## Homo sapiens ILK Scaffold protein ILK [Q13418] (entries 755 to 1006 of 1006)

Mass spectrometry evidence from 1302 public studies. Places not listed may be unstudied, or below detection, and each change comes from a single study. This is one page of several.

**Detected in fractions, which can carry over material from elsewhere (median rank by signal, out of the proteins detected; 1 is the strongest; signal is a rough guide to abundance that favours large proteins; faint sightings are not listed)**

- platelets, extracellular vesicles	no. 52 of 570 (2 studies, 24 to 79)
- placental mesenchymal stromal cells, extracellular vesicles	no. 70 of 880 (1 study)
- T24 cells, extracellular matrix	no. 78 of 880 (1 study)
- T cells, extracellular vesicles	no. 82 of 560 (1 study)
- PANC-1 cells, extracellular vesicles	no. 180 of 2500 (1 study)
- HUVEC, extracellular matrix deposit	no. 160 of 1700 (1 study)
- placenta, extracellular matrix	no. 130 of 1100 (1 study)
- fibroblasts, organelles (Homo sapiens with Murine respirovirus)	no. 330 of 6700 (1 study)
- UM-UC-3 cells, extracellular matrix	no. 110 of 650 (1 study)
- fibroblasts, organelles	no. 370 of 6700 (1 study)
- iPSC-derived cardiac fibroblast matrix, decellularized extracellular matrix	no. 350 of 5700 (1 study)
- aorta, anion exchange late peak	no. 170 of 1200 (1 study)
- HCT116 cells, extracellular vesicles	no. 130 of 630 (1 study)
- blood plasma, depleted of abundant proteins	no. 260 of 2600 (4 studies, 45 to 360)
- aorta, whole extract	no. 180 of 1200 (1 study)
- K562 cells, extracellular vesicles	no. 180 of 1200 (1 study)
- engineered vascular tissue, ECM-enriched extract (guanidine)	no. 460 of 7800 (1 study)
- C91/PL cells, virions (Homo sapiens with Human T-lymphotropic virus 1)	no. 250 of 2100 (1 study)
- fibroblasts, nucleus (Homo sapiens with Murine respirovirus)	no. 450 of 6600 (1 study)
- keratinocytes, integrin adhesion complexes	no. 210 of 1500 (1 study)
- iPSC-derived astrocytes, extracellular vesicles	no. 330 of 3600 (1 study)
- ARPE-19 cells, extracellular vesicles	no. 230 of 1700 (1 study)
- engineered vascular tissue, soluble extract	no. 520 of 8100 (1 study)
- fibroblasts, nucleus	no. 470 of 6600 (1 study)
- blood plasma, extracellular vesicles	no. 180 of 930 (7 studies, 82 to 280)
- SK-MEL-147 cells, extracellular vesicles	no. 140 of 500 (1 study)
- HIPEC cells, extracellular vesicles	no. 310 of 2200 (1 study)
- aorta, heparin cation exchange peak	no. 290 of 1900 (1 study)
- hemodialysis filter membrane eluate, eluate	no. 220 of 1000 (1 study)
- RPE1 cells, DNA-protein cross-links	no. 340 of 2200 (1 study)
- HEK293 cells, extracellular vesicles	no. 200 of 770 (1 study)
- appendix, lysosome-enriched fraction	no. 330 of 2100 (1 study)
- lung, soluble fraction	no. 350 of 2300 (1 study)
- ARPE-19 cells, early endosomes	no. 380 of 2600 (1 study)
- pancreatic stellate cells, cell surface	no. 320 of 1800 (1 study)
- iPSC-derived astrocytes, extracellular vesicles (Homo sapiens with JC polyomavirus)	no. 470 of 3600 (1 study)
- aorta, anion exchange early peak	no. 270 of 1200 (1 study)
- carotid atherosclerotic plaque, extracellular vesicles	no. 260 of 1100 (1 study)
- virions (Human betaherpesvirus 5 with Homo sapiens)	no. 420 of 2800 (1 study)
- HIPEC cells, extracellular vesicles (Homo sapiens with Human betaherpesvirus 5)	no. 380 of 2300 (1 study)
- cardiac progenitor cells, extracellular vesicles	no. 290 of 1300 (1 study)
- trophectoderm stem cells, extracellular vesicles	no. 390 of 2300 (1 study)
- OVCAR-8 cells, cell surface	no. 300 of 1300 (1 study)
- myoblasts, membranes	no. 490 of 3000 (1 study)
- bone marrow, extracellular vesicles	no. 280 of 950 (1 study)
- fibroblasts, cytosol	no. 720 of 6100 (1 study)
- fibroblasts, cytosol (Homo sapiens with Murine respirovirus)	no. 740 of 5900 (1 study)
- MCF10A cells, extracellular vesicles	no. 310 of 1000 (1 study)
- THP-1 macrophages, lipid droplets	no. 390 of 1600 (1 study)
- MRC-5 cells, membranes	no. 560 of 2800 (1 study)
- foreskin fibroblasts, cytoplasm	no. 820 of 5900 (1 study)
- glioblastoma cells, mitochondria-associated membranes	no. 970 of 7500 (1 study)
- HEK293T cells, gel filtration complex fractions	no. 440 of 1500 (1 study)
- spinal cord, synaptoneurosomes	no. 850 of 5500 (1 study)
- trophectoderm stem cells, nanovesicles	no. 520 of 2100 (1 study)
- brain microvascular endothelial cells, extracellular vesicles	no. 540 of 2200 (2 studies, 410 to 670)
- liver, low-speed pellet	no. 690 of 3600 (1 study)
- rhabdomyosarcoma cells, membranes	no. 790 of 4500 (1 study)
- metastatic melanoma tissue, extracellular vesicles	no. 930 of 6000 (1 study)
- LAPC-4 cells, extracellular vesicles	no. 990 of 5600 (1 study)
- MDA-MB-231 cells, nucleus	no. 920 of 4600 (1 study)
- MOLM-14 cells, extracellular vesicles	no. 720 of 2800 (1 study)
- glomerulus, cellular fraction	no. 660 of 2300 (1 study)
- amniotic fluid, extracellular vesicles	no. 860 of 3400 (1 study)
- neuroblastoma xenograft, plasma membrane	no. 1000 of 4400 (1 study)
- kidney organoids, extracellular matrix	no. 960 of 3500 (1 study)
- naive pluripotent stem cells, chromatin	no. 1200 of 5600 (1 study)
- IMR-90 cells, soluble fraction	no. 1400 of 7100 (1 study)
- Jurkat cells, extracellular vesicles	no. 1100 of 4100 (2 studies, 850 to 1300)
- BEAS-2B cells, nucleus	no. 1100 of 3600 (1 study)
- vascular smooth muscle cells, extracellular vesicles	no. 1100 of 3900 (1 study)
- Huh7 cells, cytoplasm	no. 1400 of 5700 (1 study)

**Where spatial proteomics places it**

- cytoplasm	MRC-5 cells, fibroblasts

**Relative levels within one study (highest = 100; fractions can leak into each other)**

- thyroid cancer cells 100, pleura cancer cell lines 76, kidney cancer cell lines 75, central nervous system cancer cell lines 66, down to biliary tract cancer cell lines 22
- HCC1143 cells 100, BT-20 cells 78, MDA-MB-157 cells 76, CAL-51 cells 72, down to MCF7 cells 41
- MDA-MB-231 cells 100, SUM185PE cells 79, HCC2157 cells 75, MDA-MB-468 cells 75, down to HCC1599 cells 57
- hepatic stellate cells 100, liver sinusoidal endothelial cells 76, Kupffer cells 52, hepatocytes 21
- foreskin fibroblasts 100, embryoid bodies 36, induced pluripotent stem cells 28
- foreskin fibroblasts 100, embryoid bodies 49, embryonic stem cells 40
- foreskin fibroblasts 100, embryoid bodies 54, embryonic stem cells 38
- SET-2 cells 100, HEL92.1.7 cells 82, Mono-Mac-6 cells 73, U-937 cells 58, down to PL-21 cells 33
- RPMI-7951 cells 100, SK-MEL-1 cells 70, SK-MEL-3 cells 38, G-361 cells 33, down to SH-4 cells 31
- TALL-104 cells 100, BE-13 cells 91, PEER cells 89, KOPN-8 cells 82, down to MN-60 cells 35
- SU.86.86 cells 100, KYSE-270 cells 69, TT cells 68, COR-L24 cells 31
- foreskin fibroblasts 100, 2102Ep cells 28, embryonic stem cells 21
- iPSC-derived endothelial cells 100, HUVEC 67, induced pluripotent stem cells 7
- fractions of trophectoderm stem cells: extracellular vesicles 100, nanovesicles 60, whole 41
- adipocytes 100, white adipose tissue 31, stromal vascular fraction 14
- RPE1 cells 100, U2OS cells 79, HCT116 cells 38, HEK293T cells 32
- SNU-387 cells 100, HLE cells 81, HLF cells 80, PH5CH hepatocytes 65, down to PLC/PRF/5 cells 33
- SK-MEL-147 cells 100, LPS141 cells 98, BLM cells 81, SK-MEL-2 cells 74, down to K562 cells 21
- AsPC-1 cells 100, PANC-1 cells 91, SW1990 cells 64, Panc 10.05 cells 58, down to HPAC cells 33
- U2OS cells 100, GAMG cells 51, Jurkat cells 35, A549 cells 30, down to K562 cells 4
- SNU-387 cells 100, HLE cells 81, HLF cells 79, PH5CH cells 65, down to PLC/PRF/5 cells 33
- GIN28 cells 100, GIN8 cells 53, GIN31 cells 52, astrocytes 41
- SK-OV-3 cells 100, KURAMOCHI cells 52, ES-2 cells 47, CaOV3 cells 38, down to A2780 cells 18
- gastric tumor stroma 100, gastric tumor tissue immune cells 20, gastric tumor tissue 12
- MOLM-16 cells 100, NOMO-1 cells 77, K562 cells 38
- MDA-MB-231 cells 100, BT-549 cells 51, MCF10A cells 49
- fractions of MDA-MB-231 cells: small extracellular vesicles 100, motile vesicles 80, blebbisomes 62, large extracellular vesicles 41

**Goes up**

- osteogenic induction for 14 days vs growth medium (day 0), mock control cells — human ASC/TERT1 adipose-derived mesenchymal stem cells carrying an empty vector — 1.8× (n=3)
- osteogenic induction for 14 days vs growth medium (day 0), control shRNA cells — human ASC/TERT1 adipose-derived mesenchymal stem cells carrying a control shRNA vector — 1.6× (n=3)
- activated platelet-rich plasma vs platelet-poor plasma — blood plasma fractions of elderly patients after depletion of abundant proteins — 17× (n=32)
- 3 months after liposomal amphotericin B treatment vs active disease before treatment — plasma-derived extracellular vesicles from patients with visceral leishmaniasis — 2.3× (n=3, technical repeats)
- paraquat (100 µM, 24 h) vs untreated — primary human brain microvascular endothelial cells — 1.9× (n=3)
- embryoid body differentiation vs undifferentiated stem cells — embryoid bodies differentiated from human HS980 embryonic stem cells vs human HS980 embryonic stem cells — 1.3× (n=3)
- TGFB1 (10 ng/mL, 48 h) vs untreated — human HCCLM3 hepatocellular carcinoma cells — 2.4× (n=3)
- GTPBP8 knockout vs wild type — mitochondria isolated from human HEK293 cells — 1.9× (n=3)
- day 12 of HC3X differentiation vs day 0 undifferentiated — human induced pluripotent stem cells undergoing hepatogenic differentiation — 1.8× (n=4)
- induced hepatocytes vs iPSCs, both control — induced hepatocytes differentiated from human iPSCs in culture vs human induced pluripotent stem cells — 2.6× (n=5)
- day 60 vs day 5 of maturation, wild type — human iPSC-derived cardiomyocytes — 3.7× (n=3)
- day 60 vs day 5 of maturation, cTnC D65A mutant — human iPSC-derived cardiomyocytes — 2.8× (n=3)
- iPSC-derived endothelial cells (day 21) vs undifferentiated iPSCs — human iPSC-derived endothelial cells vs human induced pluripotent stem cells — 12× (n=3)
- day 17 of differentiation vs day 0 — human induced pluripotent stem cells differentiated into keratinocytes in culture — 1.6× (n=5)
- severe alcohol-related hepatitis vs healthy liver — RIPA-soluble protein fraction of human liver tissue — 1.9× (n=11)
- alcohol-related cirrhosis vs healthy liver — RIPA-soluble protein fraction of human liver tissue — 2.6× (n=11)
- 10 nM R1881 vs ethanol vehicle — human LNCaP cells grown in charcoal-stripped serum medium — 1.5× (n=3)
- TGF-β1 (10 days) vs untreated — human MCF10A cells — 2.1× (n=2)
- long-term estrogen deprivation vs parental regular medium — human MCF7 breast cancer cells — 1.6× (n=3)
- MDA-MB-231 triple-negative breast cancer cells vs non-tumorigenic MCF-10A cells — human MDA-MB-231 breast cancer cells vs human MCF-10A breast epithelial cells — 2× (n=9)
- CPYPP (10 µM, 24 h) vs untreated — human MDA-MB-435 cells — 1.9× (n=2)
- ONECUT2 induction with doxycycline vs uninduced — human NCI-H510 small cell lung cancer cells with doxycycline-inducible ONECUT2 — 2.2× (n=4)
- pancreatic ductal adenocarcinoma vs normal — formalin-fixed paraffin-embedded pancreas tissue from people — 2.3× (n=9)
- PC3 prostate cancer cells vs benign RWPE-1 cells, both in MEM — human PC3 prostate cancer cells vs human RWPE-1 benign prostate epithelial cells — 1.6× (n=3)
- retinoic acid (7 days) vs vehicle — human SH-SY5Y neuroblastoma cells — 1.7× (n=3)
- leiomyosarcoma vs undifferentiated pleomorphic sarcoma — formalin-fixed paraffin-embedded soft tissue sarcoma tumours from patients — 2.1× (n=10)
- semantic dementia vs non-demented controls — laser-microdissected grey matter of temporal cortex from human post-mortem brain — 1.9× (n=22)
- reconditioning with whole blood vs decellularized — tissue-engineered human veins — 1.7× (n=15)

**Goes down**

- 22Rv1 prostate cancer cells vs benign RWPE-1 cells, both in MEM — human 22Rv1 prostate cancer cells vs human RWPE-1 benign prostate epithelial cells — 2.6× (n=3)
- adrenocortical tumour vs normal adrenal tissue — adrenal gland tissue from children — 2.4× (n=32)
- SARS-CoV-2 infection vs mock — primary human brain astrocytes cultured from healthy cortical tissue — 1.6× (n=3)
- HIV-1 and SARS-CoV-2 co-infection vs mock — primary human brain astrocytes cultured from healthy cortical tissue — 2× (n=3)
- 7 days storage vs immediate processing, citrate tube — large extracellular vesicles isolated from blood plasma of healthy adults — 3.2× (n=3)
- development group (neonates and infants) vs children and adults — brain microvessels isolated from post-mortem human cortex — 1.8× (n=10)
- cortical organoids (IDMA medium) vs undifferentiated iPSCs — 10-week cortical organoids differentiated from human induced pluripotent stem cells vs human induced pluripotent stem cells (UCLiOO017-A-1 line) — 5.6× (n=3)
- cortical organoids (BrainPhys medium) vs undifferentiated iPSCs — 10-week cortical organoids differentiated from human induced pluripotent stem cells vs human induced pluripotent stem cells (UCLiOO017-A-1 line) — 3.9× (n=3)
- FBL knockdown vs scrambled control, 96 h — cultured human cells — 1.3× (n=3)
- STM METTL3 inhibitor vs DMSO — cultured human cells — 1.4× (n=4)
- 14 days of differentiation (PBS) vs undifferentiated — human neural stem cells differentiated in culture for 14 days vs human neural stem cells in culture — 2.4× (n=3)
- 60 days of differentiation vs undifferentiated stem cells — human neocortex-derived neuroepithelial stem cell cultures — 2.7× (n=3)
- 90 days of differentiation vs undifferentiated stem cells — human neocortex-derived neuroepithelial stem cell cultures — 1.8× (n=3)
- 120 days of differentiation vs undifferentiated stem cells — human neocortex-derived neuroepithelial stem cell cultures — 2.7× (n=2)
- neoplastic parenchyma vs histologically healthy acinar parenchyma — microdissected parenchymal regions of pancreas from pancreatic ductal adenocarcinoma patients — 1.7× (n=9)
- PNPLA3-I148M vs wild-type PNPLA3 — human Hep3B hepatoma cells with endogenous PNPLA3 (HiBiT-tagged) — 1.4× (n=8)
- simvastatin (25 µM, 48 h) vs vehicle control — human HepG2 cells — 2.9× (n=3, technical repeats)
- HCMV infection (48 h) vs mock, in wild-type cells — human HFF-1 foreskin fibroblasts — 1.6× (n=4)
- HCMV infection (72 h) vs mock, in wild-type cells — human HFF-1 foreskin fibroblasts — 1.9× (n=4)
- HCMV infection (72 h) vs mock, in ZAP knockout cells — human HFF-1 foreskin fibroblasts — 1.8× (n=4)
- DMAG-17 (3 days) vs untreated — proliferative early-passage human IMR90 lung fibroblasts — 1.6× (n=3)
- 9 days of differentiation vs undifferentiated iPSCs — human iPSC-derived NGN2-induced glial-free excitatory neurons (igNeurons) differentiated from iPSCs — 3× (n=3)
- day 40 neurons vs undifferentiated iPSCs — human iPSC-derived NGN2-induced glial-free excitatory neurons (igNeurons) differentiated from iPSCs — 5.2× (n=3)
- iPSC 201B7 vs parental dermal fibroblasts — human induced pluripotent stem cells 201B7 vs human dermal fibroblasts HDF1388 in culture — 3.2× (n=3)
- aneurysm tissue without thrombus vs control aorta — infrarenal abdominal aorta tissue from human adults — 4.5× (n=5)
- Crohn's disease vs healthy control — intestinal biopsies (ileum or colon) from newly diagnosed, treatment-naive patients and healthy controls — 1.5× (n=67)
- JC polyomavirus infection (day 14) vs mock infection — small extracellular vesicles from the supernatant of human iPSC-derived astrocytes — 1.7× (n=4)
- JC polyomavirus infection (day 21) vs mock infection — small extracellular vesicles from the supernatant of human iPSC-derived astrocytes — 1.6× (n=4)
- JC polyomavirus infection (day 28) vs mock infection — small extracellular vesicles from the supernatant of human iPSC-derived astrocytes — 1.9× (n=4)
- day 7 of neuronal differentiation vs undifferentiated iPSCs — human KOLF2.1J iPSCs differentiated into neurons in culture — 2.2× (n=5)
- day 10 of neuronal differentiation vs undifferentiated iPSCs — human KOLF2.1J iPSCs differentiated into neurons in culture — 1.8× (n=5)
- day 14 of neuronal differentiation vs undifferentiated iPSCs — human KOLF2.1J iPSCs differentiated into neurons in culture — 1.8× (n=5)
- day 21 of neuronal differentiation vs undifferentiated iPSCs — human KOLF2.1J iPSCs differentiated into neurons in culture — 2.1× (n=5)
- day 28 of neuronal differentiation vs undifferentiated iPSCs — human KOLF2.1J iPSCs differentiated into neurons in culture — 3.2× (n=5)
- day 17 of differentiation vs day 0 iPSCs — human Ff-I01 iPSCs differentiated into hepatocyte-like cells in 2D culture — 1.4× (n=2)
- apical-out suspension culture vs Matrigel culture, both in differentiation medium for 6 days — human jejunal enteroids derived from adult stem cells — 1.7× (n=4)
- chronic BRAF-inhibitor resistant vs parental, both DMSO-treated — human K029A melanoma cells — 1.7× (n=3)
- chromophobe renal cell carcinoma tumour vs adjacent healthy kidney tissue — adjacent non-tumour kidney tissue from patients with chromophobe renal cell carcinoma — 2.7× (n=10)
- hepatocellular carcinoma tumor vs adjacent non-tumor tissue — liver tissue from patients with hepatocellular carcinoma — 1.7× (n=124)
- hepatocellular carcinoma vs intrahepatic cholangiocarcinoma on normal liver — fresh-frozen tumour tissue from patients with liver or bile duct cancers — 2.3× (n=6)
- hepatocellular carcinoma tumor vs matched adjacent non-tumor tissue — liver tissue of hepatocellular carcinoma patients — 2× (n=8)
- LNCaP prostate cancer cells vs benign RWPE-1 cells, both in MEM — human LNCaP prostate cancer cells vs human RWPE-1 benign prostate epithelial cells — 2.2× (n=3)
- lung tumor vs normal tumor-adjacent tissue — lung tissue of non-small cell lung cancer patients — 2× (n=25)
- palbociclib (7 days) vs DMSO — serum-free culture medium of human MDA-MB-231 breast cancer cells — 1.4× (n=3)
- formalin-fixed paraffin-embedded vs fresh frozen preservation — WHO grade I meningioma tumour tissue from patients — 1.8× (n=8)
- 500 nM brequinar (7 days) vs DMSO — human PaTu-8902 pancreatic cancer cells — 1.5× (n=3)
- 5 uM brequinar (7 days) vs DMSO — human PaTu-8902 pancreatic cancer cells — 1.6× (n=3)
- differentiation for 10 days vs undifferentiated, wild type — human SH-SY5Y neuroblastoma cells — 1.6× (n=3)
- lesional vs normally looking skin of psoriasis patients — skin biopsies of human volunteers and psoriasis patients — 1.8× (n=5)
- 7 days after wounding vs 1 day after wounding — full-thickness skin biopsies from leg wounds of healthy older adults — 1.4× (n=14)
- MZ1-resistant vs parental — human SUM159 breast cancer cells — 1.5× (n=4)
- type B3 thymoma vs type A thymoma — human thymus tissue — 2.3× (n=5)

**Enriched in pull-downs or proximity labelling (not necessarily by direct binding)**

- FLAG-AK2 pull-down vs empty vector pull-down, both SDA crosslinked in cells — anti-FLAG pull-downs from human 293 cells transfected with FLAG-AK2 vs anti-FLAG pull-downs from human 293 cells transfected with empty vector — 2.7× (n=3)
- 3xFLAG-AMBRA1 pull-down vs 3xFLAG alone, both with pevonedistat — anti-FLAG pull-downs from human CHLA-266 atypical teratoid rhabdoid tumor cells — 2.5× (n=5)
- RAF1-TurboID vs GFP-TurboID, both in full medium — streptavidin pull-downs of biotinylated proteins from human cells with doxycycline-inducible TurboID fusions — 2.1× (n=3)
- RAF1 catalytic domain-TurboID vs GFP-TurboID, both in full medium — streptavidin pull-downs of biotinylated proteins from human cells with doxycycline-inducible TurboID fusions — 3.3× (n=3)
- RAF1 catalytic domain-TurboID vs GFP-TurboID, both amino acid starved for 30 min — streptavidin pull-downs of biotinylated proteins from human cells with doxycycline-inducible TurboID fusions — 3.2× (n=3)
- APEX2-ILK induced vs not induced — streptavidin pull-downs of BN2-labeled proteins from human cells with doxycycline-inducible APEX2-ILK — 80× (n=3)
- FLAG-MAPK1 pull-down vs empty vector pull-down — anti-FLAG pull-downs from human HCT116 colon cancer cells — 4.6× (n=6)
- GFP-TRIB3 N-terminal deletion pull-down vs GFP alone — anti-GFP pull-downs from human HEK293T cells transiently expressing GFP-fusion proteins — 7.7× (n=3)
- PXN full-length pull-down vs eDHFR control — Virotrap particle anti-FLAG pull-downs from human HEK293T cells — 2.3× (n=3)
- PXN N-terminal proteoform pull-down vs eDHFR control — Virotrap particle anti-FLAG pull-downs from human HEK293T cells — 2.1× (n=3)
- SFB-FAM134B pull-down vs SFB-empty pull-down, both with non-targeting siRNA — pull-downs of SFB-tagged proteins from human HEK293T cells — 3.6× (n=3)
- nucleosome pull-down vs empty beads — streptavidin-bead pull-downs from human HEK293T cell lysate — quantified only in nucleosome (n=3)
- chromatosome (unmodified H1.2) pull-down vs empty beads — streptavidin-bead pull-downs from human HEK293T cell lysate — quantified only in chromatosome unmodified (n=3)
- Flag-p62 pull-down vs empty vector pull-down — anti-Flag pull-downs from human HEK293T cells — 15× (n=3)
- p53 pull-down vs IgG control, in starvation medium — anti-p53 (DO1) RIME pull-downs from nuclei of human HepG2 cells — quantified only in p53 starvation (n=3)
- ATG7(2) pull-down vs empty vector pull-down — anti-FLAG pull-downs from human Huh7 cells — 2.1× (n=3)
- ATG7(2) pull-down vs uninduced control pull-down — anti-FLAG pull-downs from human Huh7 cells — 2.2× (n=3)
- EVI1 IP vs IgG IP, in 4x PLASS control cells — anti-EVI1 immunoprecipitates from nuclear lysates of human MUTZ3 cells vs IgG control immunoprecipitates from nuclear lysates of human MUTZ3 cells — quantified only in EVI1 IP PLASS (n=3)
- BirA-KINDLIN3 vs wild type, both with biotin — streptavidin pull-downs from human NB4 promyelocytic leukemia cells differentiated with ATRA for 7 days — 4× (n=3)
- BirA-KINDLIN3 vs wild type, both without added biotin — streptavidin pull-downs from human NB4 promyelocytic leukemia cells differentiated with ATRA for 7 days — 2.6× (n=3)

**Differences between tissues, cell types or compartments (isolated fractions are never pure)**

- embryonal carcinoma cells vs foreskin fibroblasts — Homo sapiens — 3.3× lower (n=3)
- primary adipocytes vs stromal vascular fraction — Homo sapiens — 6.7× higher (n=7)
- anion exchange early peak vs protein extract — guanidine-HCl extracts of thoracic aortic aneurysm tissue from patients — 1.7× lower (n=3)
- anion exchange late peak vs early peak — guanidine-HCl extracts of thoracic aortic aneurysm tissue from patients — 1.6× higher (n=3)
- density fraction 7 (mitochondria-enriched EVs) vs fraction 4 (endo-lysosomal-enriched EVs) — extracellular vesicles isolated by density gradient from postmortem brain tissue of individuals with Alzheimer's disease — 1.7× higher (n=8)
- immune-enriched vs tumor-enriched cellular neighborhood — archival FFPE triple-negative breast cancer tissue, laser-microdissected cellular neighborhoods — 2.8× higher (n=4)
- cancer-associated fibroblasts vs cancer cell lines — Homo sapiens — 4.1× higher (n=3)
- nucleus vs cytosol, resting cells — Homo sapiens CD4+ T cells — 3.4× lower (n=3)
- membrane/organelle fraction vs cytosol, resting cells — Homo sapiens CD4+ T cells — 2.6× lower (n=3)
- isolated cerebral vessels vs bulk cortical tissue — cortical brain tissue of healthy adult humans — 9.3× higher (n=4)
- cultured fibroblasts vs cultured keratinocytes — Homo sapiens — 3.5× higher (n=5)
- embryonic stem cells vs foreskin fibroblasts — Homo sapiens — 4.7× lower (n=3)
- epithelium overlying fibroblastic foci vs IPF alveoli — laser-capture microdissected formalin-fixed lung tissue from humans — 1.9× lower (n=11)
- FOXJ1-positive vs FOXJ1-negative epithelium — laser-microdissected epithelial cells from human fallopian tube lesions and high-grade serous carcinoma — 1.9× lower (n=25)
- fibroblasts vs embryonic stem cells — Homo sapiens — 2.1× higher (n=3)
- fibroblastic foci vs IPF alveoli — laser-capture microdissected formalin-fixed lung tissue from humans — 1.9× higher (n=12)
- fibroblasts vs iPSCs — Homo sapiens — 3.6× higher (n=3)
- foreskin fibroblasts vs H9 embryonic stem cells — Homo sapiens — 2.5× higher (n=3)
- foreskin fibroblasts vs HS980 embryonic stem cells — Homo sapiens — 2.5× higher (n=3)
- nuclear vs cytoplasmic fraction, mock-infected — Homo sapiens foreskin fibroblasts — 3.6× lower (n=3)
- tumor cell regions vs cancer-associated fibroblast regions — Homo sapiens — 8× lower (n=3)
- nuclear fraction vs cytoplasmic fraction — Homo sapiens HEK293F cells — 2.3× lower (n=4)
- microsomes vs cell lysate — human HEK293T cells expressing cleavable epitope-tagged SEC61b — 1.4× lower (n=3)
- hepatic stellate cells vs hepatocytes — Homo sapiens — 5× higher (n=3)
- HepG2 cells vs PH5CH hepatocytes — Homo sapiens — 1.6× lower (n=3)
- HUVECs vs iPSCs — Homo sapiens — 8.1× higher (n=3)
- 100,000 g pellet vs 10,000 g pellet — extracellular vesicles from conditioned medium of human Jurkat cells — 2.2× higher (n=3)
- KURAMOCHI vs NIHOVCAR3 cells — Homo sapiens — 2.2× higher (n=6)
- CD44-negative GLAST-negative oligodendrocyte-like cells vs CD44-positive GLAST-positive astrocyte-like cells — sorted cells of the IDH1-mutant astrocytoma-derived line LGG275 after growth factor withdrawal — 1.6× lower (n=3)
- liver sinusoidal endothelial cells vs hepatocytes — Homo sapiens — 3.2× higher (n=3)
- low-density vs normal-density neutrophils, both from G-CSF-treated donors — Homo sapiens — 2× lower (n=6)
- MDA-MB-453 exosomes vs MCF7 exosomes — Homo sapiens extracellular vesicles — 2.3× lower (n=4)
- hSYN1::dTomato+ neurons vs SOX2::EGFP+ progenitors at day 60 — Homo sapiens — 1.5× lower (n=3)
- hSYN1::dTomato+ neurons vs SOX2::EGFP+ progenitors at day 90 — Homo sapiens — 1.6× lower (n=3)
- islets vs exocrine tissue, non-pregnant — Homo sapiens — 1.5× lower (n=6)
- stroma vs tumor epithelium — Homo sapiens — 3.7× higher (n=15)
- PC3 vs 22RV1 cells, both vehicle controls in full medium — Homo sapiens — 4.1× higher (n=2)
- RS4;11 B-ALL cells vs EBV B lymphoblastoid cells — Homo sapiens cell surface — 4.5× lower (n=3)
- tumor cell compartment vs stroma compartment, primary tumor — Homo sapiens — quantified only in Primary stroma (n=12)
- small extracellular vesicles vs cell lysate — human SW480 colorectal cancer cells — 3.9× higher (n=3)
- large extracellular vesicles vs cell lysate — human SW480 colorectal cancer cells — 3× higher (n=3)
- small membrane-bound remnants vs cell lysate — human SW480 colorectal cancer cells — 1.9× higher (n=3)
- small extracellular vesicles vs cell lysate — human SW620 colorectal cancer cells — 3.5× higher (n=3)
- large extracellular vesicles vs cell lysate — human SW620 colorectal cancer cells — 3.6× higher (n=3)
- small membrane-bound remnants vs cell lysate — human SW620 colorectal cancer cells — 2.1× higher (n=3)
- extracellular vesicles vs whole cell lysate — Homo sapiens trophectoderm stem cells — 2.6× higher (n=6)
- whole adipose tissue vs stromal vascular fraction — Homo sapiens — 2.2× higher (n=7)

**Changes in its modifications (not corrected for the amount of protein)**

- K426 acetylation (Q13418): KANSL2 knockout vs wild type — human JJN3 multiple myeloma cells — 2.2× lower (n=4)
- S232 phosphorylation (Q13418): brigatinib (2.5 µM, 24 h) vs untreated — human OVCAR-8 ovarian cancer cells — 1.8× lower (n=3)
- S232 phosphorylation (Q13418): 2 µM rosiglitazone vs solvent control — differentiated human SGBS adipocytes at day 12 — 2× lower (n=4)
- T172 phosphorylation (Q13418): vvDD-IL2 vaccinia virus infection vs mock — human PANC-1 pancreatic carcinoma cells — 2.1× lower (n=4)
- T172 phosphorylation (Q13418): 2 µM rosiglitazone vs solvent control — differentiated human SGBS adipocytes at day 12 — 5.4× lower (n=4)